== N-acetyltaurine hydrolase (PTER), Bos taurus ==

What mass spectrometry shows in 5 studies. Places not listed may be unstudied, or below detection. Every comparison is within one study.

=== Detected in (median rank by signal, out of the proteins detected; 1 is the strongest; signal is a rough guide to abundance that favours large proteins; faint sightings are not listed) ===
kidney | no. 270 of 5200 (1 study)
submandibular gland | no. 650 of 3100 (1 study)
skeletal muscle | no. 490 of 940 (1 study)
arcuate nucleus | no. 1800 of 4300 (1 study)
granulosa cells | no. 2500 of 4100 (1 study)